## Rattus norvegicus Serine racemase (Srr)

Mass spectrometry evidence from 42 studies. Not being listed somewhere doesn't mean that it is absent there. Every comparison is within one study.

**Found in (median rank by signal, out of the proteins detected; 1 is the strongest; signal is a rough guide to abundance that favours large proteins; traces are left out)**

visual cortex	#750 of 1900 (1 study)
cortical neurons	#1300 of 4700 (1 study)
hippocampus	#1500 of 4600 (8 studies, middle half 1100 to 2300)
INS-1 cells	#1600 of 5000 (1 study)
medial amygdala	#1600 of 4500 (1 study)
cerebral cortex	#1600 of 3900 (1 study)
neocortex	#1400 of 3300 (1 study)
liver	#1600 of 3400 (11 studies, middle half 1400 to 1900)
brain	#1600 of 3300 (8 studies, middle half 1200 to 1900)
medial prefrontal cortex	#2000 of 4500 (1 study)
frontal cortex	#2300 of 5800 (2 studies, 1600 to 3000)
spinal cord	#2500 of 6600 (3 studies, 1800 to 4500)
lateral septum	#1900 of 3800 (1 study)
INS-1E cells	#3100 of 10000 (1 study)
cerebellar white matter	#2400 of 4900 (1 study)
cerebellum molecular layer	#2600 of 5100 (1 study)
neurointermediate lobe of pituitary	#3600 of 7300 (2 studies, 3400 to 3900)
kidney	#3800 of 7600 (2 studies, 3700 to 3900)
cultured neuronal cells	#4200 of 6300 (1 study)

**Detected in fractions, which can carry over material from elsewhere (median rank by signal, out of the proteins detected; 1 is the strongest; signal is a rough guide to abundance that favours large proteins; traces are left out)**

INS-1E cells, cytoplasm	#1500 of 6800 (1 study)

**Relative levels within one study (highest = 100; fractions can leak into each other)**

fractions of INS-1E cells: cytoplasm 100, whole 34, membranes 3, nucleus 2

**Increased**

angiotumoroids of primary rat breast tumor cells co-cultured with adipose-derived microvascular fragments in low-attachment culture vs spheroids of rat adipose-derived microvascular fragments grown in low-attachment culture; angiotumoroid (tumor cells plus microvascular fragments) vs microvascular fragment spheroid: 2x (n=4)
liver microsomal fraction of adult male Wistar rats; morphine (10 mg/kg daily, 10 days) vs saline control: 1.9x (n=3)

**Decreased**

spinal cord of adult Sprague-Dawley rats; cryoapplication spinal cord injury site vs intact (15 h): 1.5x (n=2)

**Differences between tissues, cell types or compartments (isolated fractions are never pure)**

Rattus norvegicus INS-1E cells; cytoplasm vs total lysate: 2.3x higher (n=3)
Rattus norvegicus INS-1E cells; membrane fraction vs total lysate: 14x lower (n=3)
Rattus norvegicus INS-1E cells; nucleus vs total lysate: 16x lower (n=3)